**Uncharacterized protein (ZMO1787) in Zymomonas mobilis**

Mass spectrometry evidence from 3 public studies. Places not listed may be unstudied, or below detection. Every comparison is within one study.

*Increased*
  Zymomonas mobilis ZM4 cultures in minimal glucose medium | oxygen exposure for 60 min vs anaerobic time zero | 1.7-fold (n=3)
  Zymomonas mobilis ZM4 cultures in minimal glucose medium | oxygen exposure for 120 min vs anaerobic time zero | 2.4-fold (n=3)
  cell pellets of Zymomonas mobilis ZM4 expressing Caulobacter crescentus glycosyl hydrolase GH3 | sucrose-adapted growth vs glucose growth | 1.9-fold (n=3)
  extracellular fraction (culture supernatant) of Zymomonas mobilis ZM4 expressing Caulobacter crescentus glycosyl hydrolase GH3 | sucrose-adapted growth vs glucose growth | 7.2-fold (n=3)

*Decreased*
  anaerobic minimal-medium cultures of Zymomonas mobilis ZM4 grown on glucose | ammonium-limited shift to N2 fixation (2 h) vs ammonium-replete control at 2 h | 4.3-fold (n=2)
  anaerobic minimal-medium cultures of Zymomonas mobilis ZM4 grown on glucose | 6 h vs first sample during ammonium-limited shift to N2 fixation | 4.5-fold (n=3)